# Centrin 2 (CETN2), Sus scrofa

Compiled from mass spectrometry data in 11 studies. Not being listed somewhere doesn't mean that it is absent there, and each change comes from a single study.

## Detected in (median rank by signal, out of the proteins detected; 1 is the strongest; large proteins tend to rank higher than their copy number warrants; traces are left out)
endometrium [#1300 of 5100 (1 study)]
granulosa cells [#1500 of 3700 (2 studies, 1100 to 2000)]
peripheral blood mononuclear cells [#1600 of 2800 (1 study)]
anterior pituitary cells [#2600 of 6400 (1 study)]
pancreatic ductal organoids [#3500 of 8300 (1 study)]
lung [#3000 of 6100 (1 study)]
caudate nucleus [#3000 of 5100 (1 study)]
pancreas [#3400 of 6500 (2 studies, 2600 to 4200)]
lung [#3100 of 4600 (1 study)]